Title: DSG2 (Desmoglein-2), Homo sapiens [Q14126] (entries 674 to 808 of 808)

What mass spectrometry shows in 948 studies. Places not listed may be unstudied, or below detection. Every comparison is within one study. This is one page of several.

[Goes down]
• human HepG2 hepatoma cells; acetaminophen vs DMSO vehicle: 1.5× (n=3)
• human HMC3 microglial cells; narciclasine (24 h) vs DMSO: 1.6× (n=3)
• human HMC3 microglial cells; Torin2 (24 h) vs DMSO: 1.7× (n=3)
• human HT-1080 fibrosarcoma cells; miR-940 overexpression vs control pre-miR transfection: 6.3× (n=4)
• human Huh7 hepatoma cells; MERS-CoV infection (24 h) vs mock: 1.5× (n=3)
• NP-40-insoluble fraction of human IMR90 lung fibroblasts; replicative senescent vs proliferative: quantified only in Proliferative (n=4)
• NP-40-insoluble fraction of human IMR90 lung fibroblasts; replicative senescent vs proliferative, both ATP-supplemented: 7× (n=4)
• NP-40-soluble fraction of human IMR90 lung fibroblasts; replicative senescent vs proliferative: quantified only in Proliferative (n=4)
• NP-40-soluble fraction of human IMR90 lung fibroblasts; replicative senescent vs proliferative, both ATP-supplemented: quantified only in Proliferative ATP (n=4)
• human IMR90 lung fibroblasts; replicative senescent vs proliferative cells: 6.1× (n=4)
• human IMR90 lung fibroblasts; replicative senescence vs proliferative cells: quantified only in Proliferative (n=4)
• human IMR90 lung fibroblasts; replicative senescence vs proliferative: quantified only in Proliferative (n=4)
• human IMR90 lung fibroblasts; replicative senescence vs proliferative, both treated with 8 uM Bortezomib for 4 h: quantified only in Prolif. + Bortezomib (n=4)
• induced hepatocytes differentiated from human iPSCs in culture vs human induced pluripotent stem cells; induced hepatocytes vs iPSCs, both control: 1.9× (n=5)
• human hiPSC-derived Ngn2-induced neurons vs human hiPSCs; Ngn2-induced neurons (18 days) vs hiPSCs: 49× (n=2)
• H9 human embryonic stem cells differentiating into induced neurons by NGN2 induction; day 1 vs day 0 of neuronal differentiation: 1.6× (n=2)
• H9 human embryonic stem cells differentiating into induced neurons by NGN2 induction; day 2 vs day 0 of neuronal differentiation: 3.8× (n=2)
• H9 human embryonic stem cells differentiating into induced neurons by NGN2 induction; day 4 vs day 0 of neuronal differentiation: 8.3× (n=2)
• H9 human embryonic stem cells differentiating into induced neurons by NGN2 induction; day 6 vs day 0 of neuronal differentiation: 14× (n=2); this study has 3 more such comparisons
• human iPSC-derived NGN2-induced glial-free excitatory neurons (igNeurons) differentiated from iPSCs; 9 days of differentiation vs undifferentiated iPSCs: 4.7× (n=3)
• human iPSC-derived NGN2-induced glial-free excitatory neurons (igNeurons) differentiated from iPSCs; day 15 vs day 9 of differentiation: 3.6× (n=3)
• human iPSC-derived NGN2-induced glial-free excitatory neurons (igNeurons) differentiated from iPSCs; day 40 neurons vs undifferentiated iPSCs: quantified only in iPSC day 0 (n=3)
• human iPSC-derived cells carrying doxycycline-inducible NGN2, cultured feeder-free; day 7 of neuronal induction vs undifferentiated iPSCs: 17× (n=3)
• human iPSC-derived cells carrying doxycycline-inducible NGN2, cultured feeder-free; day 14 of neuronal induction vs undifferentiated iPSCs: 18× (n=3)
• laser-microdissected inner epidermis (excluding stratum corneum) of human skin biopsies; lesional vs non-lesional skin of psoriasis patients: 1.6× (n=8)
• laser-microdissected inner epidermis (excluding stratum corneum) of human skin biopsies; lesional psoriasis skin vs healthy control skin: 1.7× (n=8)
• human iPSC-derived cardiomyocytes; day 60 vs day 5 of maturation, cTnC D65A mutant: 6.4× (n=3)
• human iPSC-derived endothelial cells vs human induced pluripotent stem cells; iPSC-derived endothelial cells (day 21) vs undifferentiated iPSCs: 2.2× (n=3)
• human induced pluripotent stem cells differentiated into keratinocytes in culture; passage 0 vs day 17 of differentiation: 1.6× (n=5)
• human KOLF2.1J iPSCs differentiated into neurons in culture; day 3 of neuronal differentiation vs undifferentiated iPSCs: 14× (n=5)
• human KOLF2.1J iPSCs differentiated into neurons in culture; day 7 of neuronal differentiation vs undifferentiated iPSCs: 11× (n=5)
• human KOLF2.1J iPSCs differentiated into neurons in culture; day 10 of neuronal differentiation vs undifferentiated iPSCs: 40× (n=5)
• human KOLF2.1J iPSCs differentiated into neurons in culture; day 14 of neuronal differentiation vs undifferentiated iPSCs: 48× (n=5)
• human KOLF2.1J iPSCs differentiated into neurons in culture; day 28 of neuronal differentiation vs undifferentiated iPSCs: 6.1× (n=5)
• human NGN3-inducible iPSC-derived neurons (NGN3m line) differentiated in culture; day 1 vs day 0 of doxycycline-induced NGN3 differentiation: 4.9× (n=3)
• human NGN3-inducible iPSC-derived neurons (NGN3m line) differentiated in culture; day 3 vs day 0 of doxycycline-induced NGN3 differentiation: 13× (n=3)
• human NGN3-inducible iPSC-derived neurons (NGN3m line) differentiated in culture; day 5 vs day 0 of doxycycline-induced NGN3 differentiation: 9.5× (n=3)
• human jejunal enteroids derived from adult stem cells; apical-out suspension culture vs Matrigel culture, both in differentiation medium for 6 days: 3.1× (n=4)
• human K562 cells with SNORD98 gene inactivated; PMA vs untreated, in SNORD98-inactivated cells: quantified only in SNORD98 KO untreated (n=4)
• human KGN granulosa tumor cells; 50 µM forskolin (24 h) vs ethanol solvent control: 1.8× (n=3)
• kidney organoids differentiated from human induced pluripotent stem cells; day 34 vs day 22 of differentiation: 2.9× (n=3)
• fresh-frozen tumour tissue from patients with liver or bile duct cancers; hepatocellular carcinoma vs intrahepatic cholangiocarcinoma on normal liver: 2.7× (n=6)
• RIPA-insoluble protein fraction of human liver tissue; severe alcohol-related hepatitis vs healthy liver: 2.1× (n=11)
• human MCF10A cells; TGF-β1 (10 days) vs untreated: 1.4× (n=2)
• human MDA-MB-231 breast cancer cells; Melbourne Medium vs conventional DMEM, both in 2D culture: 1.6× (n=4)
• human MDA-MB-231 breast cancer cells; BMH-21 (18 h) vs untreated: 1.7× (n=5)
• human MDA-MB-231 breast cancer cells vs human MCF-10A breast epithelial cells; MDA-MB-231 triple-negative breast cancer cells vs non-tumorigenic MCF-10A cells: 2.8× (n=9)
• WHO grade I meningioma tumour tissue from patients; formalin-fixed paraffin-embedded vs fresh frozen preservation: 1.8× (n=8)
• human NCI-H510 small cell lung cancer cells with doxycycline-inducible ONECUT2; ONECUT2 induction with doxycycline vs uninduced: 1.7× (n=4)
• human OE33 oesophageal adenocarcinoma cells; radioresistant OE33R vs parental radiosensitive OE33P: 1.5× (n=4)
• human PC3 prostate cancer cells vs human RWPE-1 benign prostate epithelial cells; PC3 prostate cancer cells vs benign RWPE-1 cells, both in MEM: 1.5× (n=3)
• primary human hepatocytes in culture; diclofenac (6 h) vs untreated: 1.9× (n=3)
• human prostate cancer cells; PDIA1 knockdown vs scrambled control: 2.8× (n=5)
• human induced pluripotent stem cell-derived retinal pigment epithelium monolayers; 12 h after enzymatic dissociation vs undissociated monolayer: 1.6× (n=3)
• human SKBR3 cells; 10-fold excess cysteine vs complete medium (24 h): 1.6× (n=3)
• human pluripotent stem cells differentiating into cerebral organoids; 4 days vs 0 min of differentiation: 1.7× (n=4)
• human pluripotent stem cells differentiating into cerebral organoids; 8 days vs 0 min of differentiation: 1.6× (n=4)
• culture supernatant of human THP-1 cells; TNF plus cycloheximide (24 h) vs before treatment: 2.9× (n=4)

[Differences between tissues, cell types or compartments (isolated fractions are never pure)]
• archival FFPE triple-negative breast cancer tissue, laser-microdissected cellular neighborhoods; immune-enriched vs tumor-enriched cellular neighborhood: 2.2× lower (n=4)
• Homo sapiens culture medium; CAF secretome vs colorectal cancer cell secretome: 1.4× lower (n=9)
• Homo sapiens cardiac progenitor cells extracellular vesicles; P1 subpopulation vs unfractionated bulk sEVs: 4.8× higher (n=4)
• Homo sapiens cultured cells; nucleus vs cytoplasm in mock-infected cells: 130× higher (n=4)
• conditioned medium of human DiFi colorectal cancer cells; supermeres vs extracellular vesicle pellet, 2D culture: 2.5× higher (n=3)
• conditioned medium of human DiFi colorectal cancer cells grown in a 3D hollow-fiber bioreactor; non-vesicular fraction vs small EVs: quantified only in Small EVs (n=4)
• Homo sapiens; embryonic stem cells vs foreskin fibroblasts: quantified only in hESCs (n=3)
• laser-capture microdissected formalin-fixed lung tissue from humans; epithelium overlying fibroblastic foci vs IPF alveoli: 2.2× higher (n=11)
• Homo sapiens; fibroblasts vs embryonic stem cells: 2.1× lower (n=3)
• Homo sapiens; fibroblasts vs iPSCs: 8.7× lower (n=3)
• Homo sapiens; foreskin fibroblasts vs H9 embryonic stem cells: 1.8× lower (n=3)
• Homo sapiens; foreskin fibroblasts vs HS980 embryonic stem cells: 1.7× lower (n=3)
• Homo sapiens HEK293F cells; nuclear fraction vs cytoplasmic fraction: 6.4× higher (n=4)
• human HEK293T cells expressing cleavable epitope-tagged REEP5; microsomes vs cell lysate: 1.9× higher (n=3)
• Homo sapiens; HepG2 cells vs PH5CH hepatocytes: 2.3× higher (n=3)
• Homo sapiens; Huh-7 Lunet hepatoma cells vs HEK293 cells: 10× lower (n=4)
• extracellular vesicles from conditioned medium of human Jurkat cells; 30,000 g pellet vs 10,000 g pellet: 2.2× higher (n=3)
• extracellular vesicles from conditioned medium of human Jurkat cells; 100,000 g pellet vs 10,000 g pellet: 3× higher (n=3)
• Homo sapiens; KURAMOCHI vs NIHOVCAR3 cells: 2.7× lower (n=6)
• Homo sapiens; KURAMOCHI vs CAOV3 cells: 2.4× lower (n=6)
• Homo sapiens; liver sinusoidal endothelial cells vs hepatocytes: quantified only in Hepatocytes (n=3)
• Homo sapiens; MCF-7 vs HEK293 cells: 5.1× lower (n=3)
• extracellular vesicles from human MDA-MB-231 breast cancer cells; MoVes vs small EVs: 2.9× lower (n=3)
• Homo sapiens; islets vs exocrine tissue, non-pregnant: 2.1× lower (n=6)
• Homo sapiens; stroma vs tumor epithelium: 20× lower (n=15)
• Homo sapiens; PC3 vs 22RV1 cells, both vehicle controls in full medium: 2× lower (n=2)
• Homo sapiens; RKO cells vs iPSCs: 3.2× lower (n=3)
• Homo sapiens cell surface; RS4;11 B-ALL cells vs EBV B lymphoblastoid cells: 45× lower (n=3)
• Homo sapiens; SCC-25 cells vs HSC-6 cells: 2.2× higher (n=3)
• Homo sapiens trophectoderm stem cells; extracellular vesicles vs whole cell lysate: 7.1× higher (n=6)

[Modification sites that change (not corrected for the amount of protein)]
• K697 ubiquitination (GlyGly-Lys) (Q14126): human A549-ACE2 cells; SARS-CoV-2 infection (24 h) vs mock: 2.7× higher (n=4)
• S1021 phosphorylation (Q14126): human DLD-1 cells; 10% serum (10 min) vs untreated: 10× lower (n=4)
• S1118 phosphorylation (Q14126): human HaCaT cells; 10% serum (10 min) vs untreated: 3.1× lower (n=4)
• S551 phosphorylation (Q14126): human retinal pigment epithelial cells; USP7 inhibitor (2 h) vs untreated: 1.4× higher (n=3)
• S551 phosphorylation (Q14126): human retinal pigment epithelial cells; okadaic acid vs untreated: 2.1× higher (n=3)
• S680 phosphorylation (Q14126): human HCT116 cells; Salmonella infection (30 min) vs uninfected: 2× lower (n=3)
• S680 phosphorylation (Q14126): human OVCAR5 ovarian cancer cells; cisplatin for 24 h vs untreated, V5 control cells: 1.7× lower (n=4)
• S680 phosphorylation (Q14126): human OVCAR5 ovarian cancer cells; cisplatin for 24 h vs untreated, V5-CT45 cells: 2.2× lower (n=4)
• S680 phosphorylation (Q14126): human PANC-1 pancreatic carcinoma cells; vvDD-IL2 vaccinia virus infection vs mock: 1.4× higher (n=4)
• S680 phosphorylation (Q14126): human retinal pigment epithelial cells; okadaic acid vs untreated: 2.2× higher (n=3)
• S680 phosphorylation (Q14126): human RPE-1 retinal pigment epithelial cells; DYRK1A(WT)-SFB overexpression vs parental: 1.3× higher (n=4)
• S680 phosphorylation (Q14126): human RPE-1 retinal pigment epithelial cells; kinase-dead DYRK1A(K188R)-SFB vs wild-type DYRK1A-SFB overexpression: 1.3× lower (n=4)
• S680 phosphorylation (Q14126): human pluripotent stem cells differentiating into cerebral organoids; 4 days vs 0 min of differentiation: 2.9× lower (n=4)
• S680 phosphorylation (Q14126): human pluripotent stem cells differentiating into cerebral organoids; 8 days vs 0 min of differentiation: 2.9× lower (n=4)
• S700 phosphorylation (Q14126): human 59M ovarian cancer cells; CT45 siRNA vs control siRNA, untreated: 2× higher (n=4)
• S700 phosphorylation (Q14126): human 59M ovarian cancer cells; CT45 siRNA vs control siRNA, carboplatin: 1.8× higher (n=4)
• S700 phosphorylation (Q14126): human HaCaT cells; 10% serum (10 min) vs untreated: 5.3× lower (n=4)
• S700 phosphorylation (Q14126): human RPE-1 retinal pigment epithelial cells; DYRK1A(WT)-SFB overexpression vs parental: 2× higher (n=4)
• S700 phosphorylation (Q14126): human RPE-1 retinal pigment epithelial cells; kinase-dead DYRK1A(K188R)-SFB vs wild-type DYRK1A-SFB overexpression: 1.8× lower (n=4)
• S701 phosphorylation (Q14126): human RPE1 epithelial cells; DYRK1B-SFB overexpression (doxycycline, 36 h) vs DYRK1B control line: 2.1× higher (n=2)
• S701 phosphorylation (Q14126): human RPE-1 retinal pigment epithelial cells; DYRK1A(WT)-SFB overexpression vs parental: 2.3× higher (n=4)
• S701 phosphorylation (Q14126): human RPE-1 retinal pigment epithelial cells; kinase-dead DYRK1A(K188R)-SFB vs wild-type DYRK1A-SFB overexpression: 1.8× lower (n=4)
• S701 phosphorylation (Q14126): human pluripotent stem cells differentiating into cerebral organoids; 8 days vs 0 min of differentiation: 2× lower (n=4)
• S703 phosphorylation (Q14126): human 59M ovarian cancer cells; CT45 siRNA vs control siRNA, untreated: 2.4× higher (n=4)
• S703 phosphorylation (Q14126): human 59M ovarian cancer cells; CT45 siRNA vs control siRNA, carboplatin: 2.6× higher (n=4)
• S703 phosphorylation (Q14126): human OVCAR5 ovarian cancer cells; cisplatin for 24 h vs untreated, V5-CT45 cells: 2.9× lower (n=4)
• S703 phosphorylation (Q14126): human retinal pigment epithelial cells; USP7 inhibitor (4 h) vs untreated: 1.8× higher (n=2)
• S703 phosphorylation (Q14126): human retinal pigment epithelial cells; okadaic acid vs untreated: 1.5× higher (n=3)
• S703 phosphorylation (Q14126): human RPE1 epithelial cells; DYRK1B-SFB overexpression (doxycycline, 36 h) vs DYRK1B control line: 1.8× higher (n=2)
• S703 phosphorylation (Q14126): human pluripotent stem cells differentiating into cerebral organoids; 4 days vs 0 min of differentiation: 1.8× lower (n=4)
• S703 phosphorylation (Q14126): human pluripotent stem cells differentiating into cerebral organoids; 8 days vs 0 min of differentiation: 1.6× lower (n=4)
• S723 phosphorylation (Q14126): left ventricle myocardium of adult humans; advanced heart failure vs non-failing control: 1.6× lower (n=8)
• S726 phosphorylation (Q14126): human DLD-1 cells; 10% serum (10 min) vs untreated: 3.3× higher (n=4)
• S782 phosphorylation (Q14126): human OVCAR5 ovarian cancer cells; cisplatin for 24 h vs untreated, V5 control cells: 2.2× lower (n=4)
• S893 phosphorylation (Q14126): human PANC-1 pancreatic carcinoma cells; vvDD-IL2 vaccinia virus infection vs mock: 2.1× higher (n=4)
• S893 phosphorylation (Q14126): human retinal pigment epithelial cells; USP7 inhibitor (2 h) vs untreated: 1.4× higher (n=3)
• S893 phosphorylation (Q14126): human retinal pigment epithelial cells; USP7 inhibitor (4 h) vs untreated: 1.6× higher (n=2)
• S893 phosphorylation (Q14126): human retinal pigment epithelial cells; okadaic acid vs untreated: 11× higher (n=3)
• T645 phosphorylation (Q14126): human HepG2 cells; 10% serum (10 min) vs untreated: 7.2× lower (n=4)
• T650 phosphorylation (Q14126): human RPE-1 retinal pigment epithelial cells; DYRK1A(WT)-SFB overexpression vs parental: 1.5× lower (n=4)
• T650 phosphorylation (Q14126): human RPE-1 retinal pigment epithelial cells; kinase-dead DYRK1A(K188R)-SFB vs wild-type DYRK1A-SFB overexpression: 1.5× higher (n=4)
• T784 phosphorylation (Q14126): human pluripotent stem cells differentiating into cerebral organoids; 4 days vs 0 min of differentiation: 2.5× lower (n=4)
• T784 phosphorylation (Q14126): human pluripotent stem cells differentiating into cerebral organoids; 8 days vs 0 min of differentiation: 2.3× lower (n=4)
• T922 phosphorylation (Q14126): human OE19 oesophageal adenocarcinoma cells; lapatinib (24 h) vs DMSO: 1.6× higher (n=3)
• Y968 phosphorylation (Q14126): human BT-474 cells; 10% serum (10 min) vs untreated: 2× lower (n=4)
• Y968 phosphotyrosine (Q14126): orthotopic xenograft tumours of human HPAF-II pancreatic cancer cells in NSG mice; ETC-159 (56 h) vs vehicle: 3.5× higher (n=5)
• Y979 phosphotyrosine (Q14126): orthotopic xenograft tumours of human HPAF-II pancreatic cancer cells in NSG mice; ETC-159 (56 h) vs vehicle: 1.9× higher (n=5)